**cds1 Phosphatidate cytidylyltransferase in Danio rerio [A0A8M1Q7N6]**

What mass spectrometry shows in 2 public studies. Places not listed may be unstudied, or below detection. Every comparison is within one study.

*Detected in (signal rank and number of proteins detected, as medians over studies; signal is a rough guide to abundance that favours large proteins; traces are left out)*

  PAC2 cells  #2800 of 6400 (1 study)
  liver  #2900 of 5200 (1 study)

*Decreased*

  day 28 (late stationary phase) vs day 4 (early exponential phase) [zebrafish PAC2 embryonic cell line cultured cells]: 2.7× (n=3)